**ANKMY1 Ankyrin repeat and MYND domain-containing protein 1, Homo sapiens**

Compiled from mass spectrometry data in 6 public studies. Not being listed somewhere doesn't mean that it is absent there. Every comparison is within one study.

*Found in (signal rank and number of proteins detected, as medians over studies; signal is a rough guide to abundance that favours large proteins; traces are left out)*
chorionic villi	no. 770 of 1500 (1 study)
testis	no. 930 of 2000 (1 study)
sperm	no. 2900 of 6800 (2 studies, 2800 to 3000)

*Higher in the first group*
stage T2-T3 grade 3 vs stage Ta grade 1 tumours — urothelial bladder cancer tissue from patients — 3× (n=6)

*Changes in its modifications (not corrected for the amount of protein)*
T107 and/or S111 and/or S114 phosphorylation (Q9P2S6): activation for 6 h vs unstimulated — human Jurkat T cells — 1.6× lower (n=3)